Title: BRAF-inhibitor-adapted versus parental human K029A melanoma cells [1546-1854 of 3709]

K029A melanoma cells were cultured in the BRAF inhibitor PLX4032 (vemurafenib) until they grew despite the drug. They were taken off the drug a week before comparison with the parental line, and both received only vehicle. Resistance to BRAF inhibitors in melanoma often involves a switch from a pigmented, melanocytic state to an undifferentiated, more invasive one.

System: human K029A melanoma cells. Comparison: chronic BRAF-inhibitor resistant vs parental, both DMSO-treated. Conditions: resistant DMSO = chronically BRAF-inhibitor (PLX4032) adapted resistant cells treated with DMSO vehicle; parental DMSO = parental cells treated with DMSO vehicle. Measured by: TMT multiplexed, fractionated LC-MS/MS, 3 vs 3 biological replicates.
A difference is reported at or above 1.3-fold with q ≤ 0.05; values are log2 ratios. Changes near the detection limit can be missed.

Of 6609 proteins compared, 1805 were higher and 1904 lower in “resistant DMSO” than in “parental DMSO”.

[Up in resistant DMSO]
- GAK – Cyclin-G-associated kinase [O14976] [+0.9, 3/3 agree]
- GLMN – Glomulin [Q92990] [+0.9, 3/3 agree]
- MAGEA3 – Melanoma-associated antigen 3 [P43357] [+0.9, 3/3 agree]
- NSD2 – Histone-lysine N-methyltransferase NSD2 [O96028] [+0.9, 3/3 agree]
- MED6 – Mediator of RNA polymerase II transcription subunit 6 [A0A087WYL7] [+0.9, 3/3 agree]
- ACTR6 – Actin-related protein 6 [Q9GZN1] [+0.9, 3/3 agree]
- MTF1 – Metal regulatory transcription factor 1 [Q14872] [+0.9, 3/3 agree]
- VCL – Vinculin [P18206] [+0.9, 3/3 agree]
- NFAT5 – Nuclear factor of activated T-cells 5 [O94916] [+0.9, 3/3 agree]
- NFKB2 – Nuclear factor NF-kappa-B p100 subunit [Q00653] [+0.9, 3/3 agree]
- PPP3CA – Protein phosphatase 3 catalytic subunit alpha [Q08209] [+0.9, 3/3 agree]
- LMNA – Prelamin-A/C [P02545] [+0.9, 3/3 agree]
- CHTF18 – Chromosome transmission fidelity protein 18 homolog [A0A0D9SF58] [+0.9, 3/3 agree]
- ANP32B – Acidic leucine-rich nuclear phosphoprotein 32 family member B [Q92688] [+0.9, 3/3 agree]
- LSM11 – U7 snRNA-associated Sm-like protein LSm11 [P83369] [+0.9, 3/3 agree]
- DCUN1D4 – DCN1-like protein 4 [Q92564] [+0.9, 3/3 agree]
- NT5C2 – Cytosolic purine 5'-nucleotidase [P49902] [+0.9, 3/3 agree]
- SLC12A4 – Solute carrier family 12 member 4 [Q9UP95] [+0.9, 3/3 agree]
- DIS3 – Exosome complex exonuclease RRP44 [Q9Y2L1] [+0.9, 3/3 agree]
- PDLIM5 – PDZ and LIM domain protein 5 [Q96HC4] [+0.9, 3/3 agree]
- MPHOSPH6 – M-phase phosphoprotein 6 [Q99547] [+0.9, 3/3 agree]
- FAS – Tumor necrosis factor receptor superfamily member 6 [P25445] [+0.9, 3/3 agree]
- PALS1 – Protein PALS1 [Q8N3R9] [+0.9, 3/3 agree]
- PRR12 – Proline-rich protein 12 [Q9ULL5] [+0.9, 3/3 agree]
- MED8 – Mediator of RNA polymerase II transcription subunit 8 [Q96G25] [+0.9, 3/3 agree]
- TPD52L2 – Tumor protein D54 [O43399] [+0.9, 3/3 agree]
- BCCIP – BRCA2 and CDKN1A-interacting protein [Q9P287] [+0.9, 3/3 agree]
- SYNM – Synemin [O15061] [+0.9, 3/3 agree]
- PCBP4 – Poly(rC)-binding protein 4 [P57723] [+0.9, 3/3 agree]
- CNN3 – Calponin-3 [Q15417] [+0.9, 3/3 agree]
- COA7 – Cytochrome c oxidase assembly factor 7 [Q96BR5] [+0.9, 3/3 agree]
- FAM3C – Protein FAM3C [Q92520] [+0.9, 3/3 agree]
- ATRIP – ATR-interacting protein [Q8WXE1] [+0.9, 3/3 agree]
- FTO – Alpha-ketoglutarate-dependent dioxygenase FTO [A0A1B0GVH5] [+0.8, 3/3 agree]
- MALT1 – Mucosa-associated lymphoid tissue lymphoma translocation protein 1 [Q9UDY8] [+0.8, 3/3 agree]
- TXLNG – Gamma-taxilin [Q9NUQ3] [+0.8, 3/3 agree]
- IMPDH2 – Inosine-5'-monophosphate dehydrogenase 2 [P12268] [+0.8, 3/3 agree]
- MGAT2 – Alpha-1,6-mannosyl-glycoprotein 2-beta-N-acetylglucosaminyltransferase [Q10469] [+0.8, 3/3 agree]
- RAF1 – RAF proto-oncogene serine/threonine-protein kinase [P04049] [+0.8, 3/3 agree]
- TAF1C – TATA box-binding protein-associated factor RNA polymerase I subunit C [Q15572] [+0.8, 3/3 agree]
- ELOF1 – Transcription elongation factor 1 homolog [K7EMV4] [+0.8, 3/3 agree]
- RASA1 – Ras GTPase-activating protein 1 [P20936] [+0.8, 3/3 agree]
- EIF2B1 – Translation initiation factor eIF2B subunit alpha [Q14232] [+0.8, 3/3 agree]
- KLHDC4 – Kelch domain-containing protein 4 [Q8TBB5] [+0.8, 3/3 agree]
- NAA15 – N-alpha-acetyltransferase 15, NatA auxiliary subunit [Q9BXJ9] [+0.8, 3/3 agree]
- DIS3L – DIS3-like exonuclease 1 [Q8TF46] [+0.8, 3/3 agree]
- PRKAG1 – 5'-AMP-activated protein kinase subunit gamma-1 [P54619] [+0.8, 3/3 agree]
- USP22 – Ubiquitin carboxyl-terminal hydrolase 22 [Q9UPT9] [+0.8, 3/3 agree]
- MED30 – Mediator of RNA polymerase II transcription subunit 30 [Q96HR3] [+0.8, 3/3 agree]
- PHLDB2 – Pleckstrin homology-like domain family B member 2 [Q86SQ0] [+0.8, 3/3 agree]
- TWF2 – Twinfilin-2 [Q6IBS0] [+0.8, 3/3 agree]
- PLOD1 – Procollagen-lysine,2-oxoglutarate 5-dioxygenase 1 [Q02809] [+0.8, 3/3 agree]
- RTCA – RNA 3'-terminal phosphate cyclase [O00442] [+0.8, 3/3 agree]
- HDAC7 – Histone deacetylase 7 [Q8WUI4] [+0.8, 3/3 agree]
- ZMIZ1 – Zinc finger MIZ domain-containing protein 1 [Q9ULJ6] [+0.8, 3/3 agree]
- TOP3A – DNA topoisomerase 3-alpha [Q13472] [+0.8, 3/3 agree]
- GRWD1 – Glutamate-rich WD repeat-containing protein 1 [Q9BQ67] [+0.8, 3/3 agree]
- RAD50 – DNA repair protein RAD50 [Q92878] [+0.8, 3/3 agree]
- DENND4B – DENN domain-containing protein 4B [O75064] [+0.8, 3/3 agree]
- PSME3IP1 – PSME3-interacting protein [Q9GZU8] [+0.8, 3/3 agree]
- EIF5A – Eukaryotic translation initiation factor 5A-1 [I3L504] [+0.8, 3/3 agree]
- KCTD3 – BTB/POZ domain-containing protein KCTD3 [Q9Y597] [+0.8, 3/3 agree]
- MOV10 – Helicase MOV-10 [Q9HCE1] [+0.8, 3/3 agree]
- PSME1 – Proteasome activator complex subunit 1 [Q06323] [+0.8, 3/3 agree]
- RTN3 – Reticulon-3 [O95197] [+0.8, 3/3 agree]
- RAVER1 – Ribonucleoprotein PTB-binding 1 [E9PAU2] [+0.8, 3/3 agree]
- STX4 – Syntaxin-4 [Q12846] [+0.8, 3/3 agree]
- KHDRBS3 – KH domain-containing, RNA-binding, signal transduction-associated protein 3 [O75525] [+0.8, 3/3 agree]
- AKT1S1 – Proline-rich AKT1 substrate 1 [Q96B36] [+0.8, 3/3 agree]
- UTP23 – rRNA-processing protein UTP23 homolog [Q9BRU9] [+0.8, 3/3 agree]
- TRIM41 – E3 ubiquitin-protein ligase TRIM41 [Q8WV44] [+0.8, 3/3 agree]
- GPCPD1 – Glycerophosphocholine phosphodiesterase GPCPD1 [Q9NPB8] [+0.8, 3/3 agree]
- BPNT2 – Golgi-resident adenosine 3',5'-bisphosphate 3'-phosphatase [Q9NX62] [+0.8, 3/3 agree]
- BIRC2 – Baculoviral IAP repeat-containing protein 2 [Q13490] [+0.8, 3/3 agree]
- MRE11 – Double-strand break repair protein MRE11 [P49959] [+0.8, 3/3 agree]
- AVEN – Cell death regulator Aven [Q9NQS1] [+0.8, 3/3 agree]
- TBC1D13 – TBC1 domain family member 13 [Q9NVG8] [+0.8, 3/3 agree]
- CDC34 – Ubiquitin-conjugating enzyme E2 R1 [P49427] [+0.8, 3/3 agree]
- MICALL1 – MICAL-like protein 1 [Q8N3F8] [+0.8, 3/3 agree]
- MRPS6 – Small ribosomal subunit protein bS6m [P82932] [+0.8, 3/3 agree]
- TTK – Dual specificity protein kinase TTK [P33981] [+0.8, 3/3 agree]
- ARHGEF12 – Rho guanine nucleotide exchange factor 12 [Q9NZN5] [+0.8, 3/3 agree]
- MRPS33 – Small ribosomal subunit protein mS33 [Q9Y291] [+0.8, 3/3 agree]
- AHSA1 – Activator of 90 kDa heat shock protein ATPase homolog 1 [O95433] [+0.8, 3/3 agree]
- IPPK – Inositol-pentakisphosphate 2-kinase [Q9H8X2] [+0.8, 3/3 agree]
- NCOA5 – Nuclear receptor coactivator 5 [Q9HCD5] [+0.8, 3/3 agree]
- ATF1 – Cyclic AMP-dependent transcription factor ATF-1 [P18846] [+0.8, 3/3 agree]
- WDR77 – Methylosome protein WDR77 [Q9BQA1] [+0.8, 3/3 agree]
- IFT22 – Intraflagellar transport protein 22 homolog [Q9H7X7] [+0.8, 3/3 agree]
- PROSER2 – Proline and serine-rich protein 2 [Q86WR7] [+0.8, 3/3 agree]
- FOXP1 – Forkhead box protein P1 [Q9H334] [+0.8, 3/3 agree]
- TRIP13 – Pachytene checkpoint protein 2 homolog [Q15645] [+0.8, 3/3 agree]
- SPATA2 – Spermatogenesis-associated protein 2 [Q9UM82] [+0.8, 3/3 agree]
- KEAP1 – Kelch-like ECH-associated protein 1 [Q14145] [+0.8, 3/3 agree]
- GINS2 – DNA replication complex GINS protein PSF2 [Q9Y248] [+0.8, 3/3 agree]
- DNAAF2 – Protein kintoun [Q9NVR5] [+0.8, 3/3 agree]
- NOCT – Nocturnin [Q9UK39] [+0.8, 3/3 agree]
- CD44 – CD44 antigen [P16070] [+0.8, 3/3 agree]
- C11orf54 – Ester hydrolase C11orf54 [Q9H0W9] [+0.8, 3/3 agree]
- TMEM223 – Transmembrane protein 223 [A0PJW6] [+0.8, 3/3 agree]
- EXOSC9 – Exosome complex component RRP45 [Q06265] [+0.8, 3/3 agree]
- TUBB4B – Tubulin beta-4B chain [P68371] [+0.8, 3/3 agree]
- HACL1 – 2-hydroxyacyl-CoA lyase 1 [Q9UJ83] [+0.8, 3/3 agree]
- ADAM15 – Disintegrin and metalloproteinase domain-containing protein 15 [Q13444] [+0.8, 3/3 agree]
- HARS1 – Histidine--tRNA ligase, cytoplasmic [P12081] [+0.8, 3/3 agree]
- YIF1A – Protein YIF1A [O95070] [+0.8, 3/3 agree]
- SSRP1 – FACT complex subunit SSRP1 [Q08945] [+0.8, 3/3 agree]
- TBPL1 – TATA box-binding protein-like 1 [P62380] [+0.8, 3/3 agree]
- KATNB1 – Katanin p80 WD40 repeat-containing subunit B1 [Q9BVA0] [+0.8, 3/3 agree]
- GCOM1 – GRINL1A combined protein 15 [H8Y6P7] [+0.8, 3/3 agree]
- KIF20B – Kinesin-like protein KIF20B [Q96Q89] [+0.8, 3/3 agree]
- SIK2 – Serine/threonine-protein kinase SIK2 [Q9H0K1] [+0.8, 3/3 agree]
- NUBP1 – Cytosolic Fe-S cluster assembly factor NUBP1 [P53384] [+0.8, 3/3 agree]
- TMEM109 – Voltage-gated monoatomic cation channel TMEM109 [Q9BVC6] [+0.8, 3/3 agree]
- TNFRSF10B – Tumor necrosis factor receptor superfamily member 10B [O14763] [+0.8, 3/3 agree]
- ACYP2 – Acylphosphatase [U3KQL2] [+0.8, 3/3 agree]
- ATP11C – Phospholipid-transporting ATPase IG [Q8NB49] [+0.8, 3/3 agree]
- LSM6 – U6 snRNA-associated Sm-like protein LSm6 [P62312] [+0.8, 3/3 agree]
- IL6ST – Interleukin-6 receptor subunit beta [P40189] [+0.8, 3/3 agree]
- THAP11 – THAP domain-containing protein 11 [Q96EK4] [+0.8, 3/3 agree]
- RNASEH2B – Ribonuclease H2 subunit B [A0A2R8Y7R8] [+0.8, 3/3 agree]
- ISG20 – Interferon-stimulated gene 20 kDa protein [Q96AZ6] [+0.8, 3/3 agree]
- MPI – Mannose-6-phosphate isomerase [P34949] [+0.8, 3/3 agree]
- DDX19B – ATP-dependent RNA helicase DDX19B [H3BQK0] [+0.8, 3/3 agree]
- PRDX6 – Peroxiredoxin-6 [P30041] [+0.8, 3/3 agree]
- DDAH2 – Putative hydrolase DDAH2 [O95865] [+0.8, 3/3 agree]
- THUMPD3 – tRNA (guanine(6)-N(2))-methyltransferase THUMP3 [Q9BV44] [+0.8, 3/3 agree]
- PITPNM1 – Membrane-associated phosphatidylinositol transfer protein 1 [O00562] [+0.8, 3/3 agree]
- MAGI1 – Membrane-associated guanylate kinase, WW and PDZ domain-containing protein 1 [Q96QZ7] [+0.8, 3/3 agree]
- XIAP – E3 ubiquitin-protein ligase XIAP [P98170] [+0.8, 3/3 agree]
- THADA – tRNA (32-2'-O)-methyltransferase regulator THADA [Q6YHU6] [+0.8, 3/3 agree]
- ERF – ETS domain-containing transcription factor ERF [P50548] [+0.8, 3/3 agree]
- INPP5K – Inositol polyphosphate 5-phosphatase K [Q9BT40] [+0.8, 3/3 agree]
- DHRS7B – Dehydrogenase/reductase SDR family member 7B [Q6IAN0] [+0.8, 3/3 agree]
- CCT5 – T-complex protein 1 subunit epsilon [P48643] [+0.8, 3/3 agree]
- NOLC1 – Nucleolar and coiled-body phosphoprotein 1 [Q14978] [+0.8, 3/3 agree]
- NAF1 – H/ACA ribonucleoprotein complex non-core subunit NAF1 [Q96HR8] [+0.8, 3/3 agree]
- STX10 – Syntaxin-10 [O60499] [+0.8, 3/3 agree]
- FZD1 – Frizzled-1 [Q9UP38] [+0.8, 3/3 agree]
- BAX – Apoptosis regulator BAX [Q07812] [+0.8, 3/3 agree]
- DYNC2I1 – Cytoplasmic dynein 2 intermediate chain 1 [Q8WVS4] [+0.8, 3/3 agree]
- SEC23IP – SEC23-interacting protein [Q9Y6Y8] [+0.8, 3/3 agree]
- PRRC2B – Protein PRRC2B [Q5JSZ5] [+0.8, 3/3 agree]
- NIT1 – Deaminated glutathione amidase [Q86X76] [+0.8, 3/3 agree]
- RAB13 – Ras-related protein Rab-13 [P51153] [+0.8, 3/3 agree]
- PTMS – Parathymosin [P20962] [+0.8, 3/3 agree]
- NBR1 – Next to BRCA1 gene 1 protein [Q14596] [+0.8, 3/3 agree]
- TSC22D2 – TSC22 domain family protein 2 [O75157] [+0.8, 3/3 agree]
- MANBAL – Protein MANBAL [Q9NQG1] [+0.8, 3/3 agree]
- YAE1 – Protein YAE1 homolog [Q9NRH1] [+0.8, 3/3 agree]
- CHEK1 – Serine/threonine-protein kinase Chk1 [O14757] [+0.8, 3/3 agree]
- TASOR – Protein TASOR [Q9UK61] [+0.8, 3/3 agree]
- PLK2 – Serine/threonine-protein kinase PLK2 [Q9NYY3] [+0.8, 3/3 agree]
- SH3BP2 – SH3 domain-binding protein 2 [P78314] [+0.8, 3/3 agree]
- TRNT1 – CCA tRNA nucleotidyltransferase 1, mitochondrial [Q96Q11] [+0.8, 3/3 agree]

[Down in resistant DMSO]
- NAP1L4 – Nucleosome assembly protein 1-like 4 [Q99733] [-1.0, 3/3 agree]
- HPS5 – BLOC-2 complex member HPS5 [Q9UPZ3] [-1.0, 3/3 agree]
- PCBD1 – Pterin-4-alpha-carbinolamine dehydratase [P61457] [-1.0, 3/3 agree]
- STAM – Signal transducing adapter molecule 1 [Q92783] [-1.0, 3/3 agree]
- NAGLU – Alpha-N-acetylglucosaminidase [P54802] [-1.0, 3/3 agree]
- DNAJC8 – DnaJ homolog subfamily C member 8 [O75937] [-1.0, 3/3 agree]
- KIFC1 – Kinesin-like protein KIFC1 [Q9BW19] [-1.0, 3/3 agree]
- SIRT5 – NAD-dependent protein deacylase sirtuin-5, mitochondrial [Q9NXA8] [-1.0, 3/3 agree]
- GPX1 – Glutathione peroxidase 1 [P07203] [-1.0, 3/3 agree]
- WDR37 – WD repeat-containing protein 37 [A0A3B3IT47] [-1.0, 3/3 agree]
- TEAD1 – Transcriptional enhancer factor TEF-1 [P28347] [-1.0, 3/3 agree]
- ABCB8 – Mitochondrial potassium channel ATP-binding subunit [Q9NUT2] [-1.0, 3/3 agree]
- CYFIP2 – Cytoplasmic FMR1-interacting protein 2 [Q96F07] [-1.0, 3/3 agree]
- NCS1 – Neuronal calcium sensor 1 [P62166] [-1.0, 3/3 agree]
- REL – Proto-oncogene c-Rel [Q04864] [-1.0, 3/3 agree]
- IPMK – Inositol polyphosphate multikinase [Q8NFU5] [-1.0, 3/3 agree]
- FDPS – Farnesyl pyrophosphate synthase [P14324] [-1.0, 3/3 agree]
- MESD – LRP chaperone MESD [Q14696] [-1.0, 3/3 agree]
- ATP5F1D – ATP synthase F(1) complex subunit delta, mitochondrial [P30049] [-1.0, 3/3 agree]
- CENPF – Centromere protein F [P49454] [-1.0, 3/3 agree]
- LRPPRC – Leucine-rich PPR motif-containing protein, mitochondrial [P42704] [-1.0, 3/3 agree]
- PLEKHO2 – Pleckstrin homology domain-containing family O member 2 [Q8TD55] [-1.0, 3/3 agree]
- TRPV2 – Transient receptor potential cation channel subfamily V member 2 [Q9Y5S1] [-1.0, 3/3 agree]
- RREB1 – Ras-responsive element-binding protein 1 [Q92766] [-1.0, 3/3 agree]
- ZFYVE27 – Protrudin [Q5T4F4] [-1.0, 3/3 agree]
- VDAC2 – Non-selective voltage-gated ion channel VDAC2 [P45880] [-1.0, 3/3 agree]
- ANXA4 – Annexin A4 [P09525] [-1.0, 3/3 agree]
- CTSA – Carboxypeptidase [X6R8A1] [-1.0, 3/3 agree]
- NT5DC3 – 5'-nucleotidase domain-containing protein 3 [Q86UY8] [-1.0, 3/3 agree]
- HIBADH – 3-hydroxyisobutyrate dehydrogenase, mitochondrial [P31937] [-1.0, 3/3 agree]
- JARID2 – Protein Jumonji [Q92833] [-1.0, 3/3 agree]
- HSD17B12 – Very-long-chain 3-oxoacyl-CoA reductase [Q53GQ0] [-1.0, 3/3 agree]
- ATP5F1C – ATP synthase F(1) complex subunit gamma, mitochondrial [P36542] [-1.0, 3/3 agree]
- IWS1 – Protein IWS1 homolog [Q96ST2] [-1.0, 3/3 agree]
- KDM4B – Lysine-specific demethylase 4B [F5GX28] [-1.0, 3/3 agree]
- AP3D1 – AP-3 complex subunit delta-1 [O14617] [-1.0, 3/3 agree]
- NEMP1 – Nuclear envelope integral membrane protein 1 [O14524] [-1.0, 3/3 agree]
- GMPPA – Mannose-1-phosphate guanylyltransferase regulatory subunit alpha [Q96IJ6] [-1.0, 3/3 agree]
- MAP4K2 – Mitogen-activated protein kinase kinase kinase kinase 2 [Q12851] [-1.0, 3/3 agree]
- HYCC1 – Hyccin [Q9BYI3] [-1.0, 3/3 agree]
- PTDSS2 – Phosphatidylserine synthase 2 [Q9BVG9] [-1.0, 3/3 agree]
- LCLAT1 – Lysocardiolipin acyltransferase 1 [Q6UWP7] [-1.0, 3/3 agree]
- MAP4K3 – Mitogen-activated protein kinase kinase kinase kinase 3 [Q8IVH8] [-1.0, 3/3 agree]
- FKBP7 – Peptidyl-prolyl cis-trans isomerase FKBP7 [Q9Y680] [-1.0, 3/3 agree]
- DNAJB2 – DnaJ homolog subfamily B member 2 [P25686] [-1.0, 3/3 agree]
- RAB43 – Ras-related protein Rab-43 [Q86YS6] [-1.0, 3/3 agree]
- EIF2B5 – Translation initiation factor eIF-2B subunit epsilon [A0A3B3IUB1] [-1.0, 3/3 agree]
- SEC62 – Translocation protein SEC62 [Q99442] [-1.0, 3/3 agree]
- MINDY2 – Ubiquitin carboxyl-terminal hydrolase MINDY-2 [Q8NBR6] [-1.0, 3/3 agree]
- ABCC1 – Multidrug resistance-associated protein 1 [P33527] [-1.0, 3/3 agree]
- ELF1 – ETS-related transcription factor Elf-1 [P32519] [-1.0, 3/3 agree]
- UGGT1 – UDP-glucose:glycoprotein glucosyltransferase 1 [Q9NYU2] [-1.0, 3/3 agree]
- TAOK2 – Serine/threonine-protein kinase TAO2 [Q9UL54] [-1.0, 3/3 agree]
- CRAT – Carnitine O-acetyltransferase [P43155] [-0.9, 3/3 agree]
- SIRT2 – NAD-dependent protein deacetylase sirtuin-2 [Q8IXJ6] [-0.9, 3/3 agree]
- MELTF – Melanotransferrin [P08582] [-0.9, 3/3 agree]
- IAH1 – Isoamyl acetate-hydrolyzing esterase 1 homolog [Q2TAA2] [-0.9, 3/3 agree]
- ENTPD6 – Ectonucleoside triphosphate diphosphohydrolase 6 [O75354] [-0.9, 3/3 agree]
- DTYMK – Thymidylate kinase [P23919] [-0.9, 3/3 agree]
- TM7SF3 – Transmembrane 7 superfamily member 3 [Q9NS93] [-0.9, 3/3 agree]
- CAP2 – Adenylyl cyclase-associated protein 2 [P40123] [-0.9, 3/3 agree]
- NEO1 – Neogenin [Q92859] [-0.9, 3/3 agree]
- NUDT6 – Nucleoside diphosphate-linked moiety X motif 6 [P53370] [-0.9, 3/3 agree]
- FNTA – Protein farnesyltransferase/geranylgeranyltransferase type-1 subunit alpha [P49354] [-0.9, 3/3 agree]
- LACTB – Serine beta-lactamase-like protein LACTB, mitochondrial [P83111] [-0.9, 3/3 agree]
- ARMC9 – LisH domain-containing protein ARMC9 [Q7Z3E5] [-0.9, 3/3 agree]
- RAB4B – Ras-related protein Rab-4B [P61018] [-0.9, 3/3 agree]
- HAGH – Hydroxyacylglutathione hydrolase, mitochondrial [Q16775] [-0.9, 3/3 agree]
- TRAPPC5 – Trafficking protein particle complex subunit 5 [Q8IUR0] [-0.9, 3/3 agree]
- CKS2 – Cyclin-dependent kinases regulatory subunit 2 [P33552] [-0.9, 3/3 agree]
- RMND5A – E3 ubiquitin-protein transferase RMND5A [Q9H871] [-0.9, 3/3 agree]
- NAGK – N-acetyl-D-glucosamine kinase [Q9UJ70] [-0.9, 3/3 agree]
- PRR14L – Protein PRR14L [Q5THK1] [-0.9, 3/3 agree]
- TLE3 – Transducin-like enhancer protein 3 [H0YL70] [-0.9, 3/3 agree]
- RRAGB – Ras-related GTP-binding protein B [Q5VZM2] [-0.9, 3/3 agree]
- MTDH – Protein LYRIC [Q86UE4] [-0.9, 3/3 agree]
- TRIM26 – Tripartite motif-containing protein 26 [Q12899] [-0.9, 3/3 agree]
- MYL12A – Myosin regulatory light chain 12A [J3QRS3] [-0.9, 3/3 agree]
- CHURC1-FNTB – Protein farnesyltransferase subunit beta [B4DL54] [-0.9, 3/3 agree]
- HMG20B – SWI/SNF-related matrix-associated actin-dependent regulator of chromatin subfamily E member 1-related [Q9P0W2] [-0.9, 3/3 agree]
- PCYT1A – Choline-phosphate cytidylyltransferase A [C9JEJ2] [-0.9, 3/3 agree]
- USP32 – Ubiquitin carboxyl-terminal hydrolase 32 [Q8NFA0] [-0.9, 3/3 agree]
- KIF21A – Kinesin-like protein KIF21A [Q7Z4S6] [-0.9, 3/3 agree]
- ZNF280D – Zinc finger protein 280D [Q6N043] [-0.9, 3/3 agree]
- ATP6AP2 – Renin receptor [O75787] [-0.9, 3/3 agree]
- MYH9 – Myosin-9 [P35579] [-0.9, 3/3 agree]
- GSTM4 – Glutathione S-transferase Mu 4 [Q03013] [-0.9, 3/3 agree]
- POLB – DNA polymerase beta [P06746] [-0.9, 3/3 agree]
- ATP6AP1 – V-type proton ATPase subunit S1 [Q15904] [-0.9, 3/3 agree]
- RCN2 – Reticulocalbin-2 [Q14257] [-0.9, 3/3 agree]
- SPATS2 – Spermatogenesis-associated serine-rich protein 2 [Q86XZ4] [-0.9, 3/3 agree]
- NPC2 – NPC intracellular cholesterol transporter 2 [G3V3D1] [-0.9, 3/3 agree]
- CDKN2AIPNL – CDKN2AIP N-terminal-like protein [Q96HQ2] [-0.9, 3/3 agree]
- ARID3A – AT-rich interactive domain-containing protein 3A [Q99856] [-0.9, 3/3 agree]
- TMED9 – Transmembrane emp24 domain-containing protein 9 [Q9BVK6] [-0.9, 3/3 agree]
- ESCO1 – N-acetyltransferase ESCO1 [Q5FWF5] [-0.9, 3/3 agree]
- PDIA3 – Protein disulfide-isomerase A3 [P30101] [-0.9, 3/3 agree]
- STX17 – Syntaxin-17 [P56962] [-0.9, 3/3 agree]
- VPS16 – Vacuolar protein sorting-associated protein 16 homolog [Q9H269] [-0.9, 3/3 agree]
- PDXP – Chronophin [Q96GD0] [-0.9, 3/3 agree]
- GSDME – Gasdermin-E [O60443] [-0.9, 3/3 agree]
- ANKLE2 – Ankyrin repeat and LEM domain-containing protein 2 [Q86XL3] [-0.9, 3/3 agree]
- PCYOX1 – Prenylcysteine oxidase 1 [Q9UHG3] [-0.9, 3/3 agree]
- CDKN1B – Cyclin-dependent kinase inhibitor 1B [E7ES52] [-0.9, 3/3 agree]
- ESCO2 – N-acetyltransferase ESCO2 [Q56NI9] [-0.9, 3/3 agree]
- DNPEP – Aspartyl aminopeptidase, isoform CRA_c [E7ETB3] [-0.9, 3/3 agree]
- AIFM1 – Apoptosis-inducing factor 1, mitochondrial [O95831] [-0.9, 3/3 agree]
- IARS2 – Isoleucine--tRNA ligase, mitochondrial [Q9NSE4] [-0.9, 3/3 agree]
- ZFTRAF1 – Zinc finger TRAF-type-containing protein 1 [P0DTL6] [-0.9, 3/3 agree]
- LIMS1 – LIM and senescent cell antigen-like-containing domain protein 1 [P48059] [-0.9, 3/3 agree]
- NT5C3B – 7-methylguanosine phosphate-specific 5'-nucleotidase [Q969T7] [-0.9, 3/3 agree]
- SSH2 – Protein phosphatase Slingshot homolog 2 [F5H527] [-0.9, 3/3 agree]
- APEH – Acylamino-acid-releasing enzyme [C9JIF9] [-0.9, 3/3 agree]
- MBOAT2 – Membrane-bound glycerophospholipid O-acyltransferase 2 [Q6ZWT7] [-0.9, 3/3 agree]
- AFG3L2 – Mitochondrial inner membrane m-AAA protease component AFG3L2 [Q9Y4W6] [-0.9, 3/3 agree]
- CRELD2 – Protein disulfide isomerase CRELD2 [Q6UXH1] [-0.9, 3/3 agree]
- PIK3R1 – Phosphatidylinositol 3-kinase regulatory subunit alpha [P27986] [-0.9, 3/3 agree]
- SDHAF3 – Succinate dehydrogenase assembly factor 3, mitochondrial [Q9NRP4] [-0.9, 3/3 agree]
- METTL5 – Methyltransferase-like protein 5 [B8ZZC8] [-0.9, 3/3 agree]
- MAIP1 – m-AAA protease-interacting protein 1, mitochondrial [Q8WWC4] [-0.9, 3/3 agree]
- SZT2 – KICSTOR complex protein SZT2 [Q5T011] [-0.9, 3/3 agree]
- CAT – Catalase [P04040] [-0.9, 3/3 agree]
- MAEA – E3 ubiquitin-protein transferase MAEA [Q7L5Y9] [-0.9, 3/3 agree]
- GUK1 – Guanylate kinase [Q16774] [-0.9, 3/3 agree]
- P4HB – Protein disulfide-isomerase [P07237] [-0.9, 3/3 agree]
- CLN6 – Ceroid-lipofuscinosis neuronal protein 6 [Q9NWW5] [-0.9, 3/3 agree]
- GLCE – D-glucuronyl C5-epimerase [O94923] [-0.9, 3/3 agree]
- GAB1 – GRB2-associated-binding protein 1 [Q13480] [-0.9, 3/3 agree]
- PSD3 – PH and SEC7 domain-containing protein 3 [Q9NYI0] [-0.9, 3/3 agree]
- RANBP9 – Ran-binding protein 9 [Q96S59] [-0.9, 3/3 agree]
- UBXN2A – UBX domain-containing protein 2A [P68543] [-0.9, 3/3 agree]
- MAP3K20 – Mitogen-activated protein kinase kinase kinase 20 [Q9NYL2] [-0.9, 3/3 agree]
- GALNT11 – Polypeptide N-acetylgalactosaminyltransferase 11 [Q8NCW6] [-0.9, 3/3 agree]
- SPAG9 – C-Jun-amino-terminal kinase-interacting protein 4 [O60271] [-0.9, 3/3 agree]
- NADSYN1 – Glutamine-dependent NAD(+) synthetase [Q6IA69] [-0.9, 3/3 agree]
- OSBPL8 – Oxysterol-binding protein-related protein 8 [Q9BZF1] [-0.9, 3/3 agree]
- GRHPR – Glyoxylate reductase/hydroxypyruvate reductase [U3KQ56] [-0.9, 3/3 agree]
- EMC10 – ER membrane protein complex subunit 10 [M0R2A0] [-0.9, 3/3 agree]
- ISCA1 – Iron-sulfur cluster assembly 1 homolog, mitochondrial [Q9BUE6] [-0.9, 3/3 agree]
- PITHD1 – PITH domain-containing protein 1 [Q9GZP4] [-0.9, 3/3 agree]
- ATP5F1A – ATP synthase F(1) complex subunit alpha, mitochondrial [P25705] [-0.9, 3/3 agree]
- MAPK1 – Mitogen-activated protein kinase 1 [P28482] [-0.9, 3/3 agree]
- NDUFAF3 – NADH dehydrogenase [ubiquinone] 1 alpha subcomplex assembly factor 3 [Q9BU61] [-0.9, 3/3 agree]
- DIP2B – Disco-interacting protein 2 homolog B [Q9P265] [-0.9, 3/3 agree]
- HTRA2 – Serine protease HTRA2, mitochondrial [O43464] [-0.9, 3/3 agree]
- GBA2 – Non-lysosomal glucosylceramidase [Q9HCG7] [-0.9, 3/3 agree]
- RAVER2 – Ribonucleoprotein PTB-binding 2 [Q9HCJ3] [-0.9, 3/3 agree]
- HLA-C – HLA class I histocompatibility antigen, C alpha chain [P10321] [-0.9, 3/3 agree]
- NIPSNAP3A – Protein NipSnap homolog 3A [Q9UFN0] [-0.9, 3/3 agree]
- XXYLT1 – Xyloside xylosyltransferase 1 [Q8NBI6] [-0.9, 3/3 agree]
- CRKL – Crk-like protein [P46109] [-0.9, 3/3 agree]
- BACE2 – Beta-secretase 2 [Q9Y5Z0] [-0.9, 3/3 agree]
- NUDT3 – Diphosphoinositol polyphosphate phosphohydrolase 1 [O95989] [-0.9, 3/3 agree]
- PON2 – Paraoxonase 2, isoform CRA_a [A0A0J9YXF2] [-0.9, 3/3 agree]